**PF3D7_1241300, Ribosome-binding factor A, putative in Plasmodium falciparum**

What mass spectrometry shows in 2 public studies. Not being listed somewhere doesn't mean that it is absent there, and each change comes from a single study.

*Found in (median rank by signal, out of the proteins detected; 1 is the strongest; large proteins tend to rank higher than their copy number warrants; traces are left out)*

  gametocytes: rank 3200 of 4700 (1 study)
  asexual blood stage (Plasmodium falciparum with Homo sapiens): rank 3900 of 5900 (1 study)

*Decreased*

  DPL deletion vs wild type, day 9 — Plasmodium falciparum IGP2 gametocytes in cultured human red blood cells — 1.6x (n=4)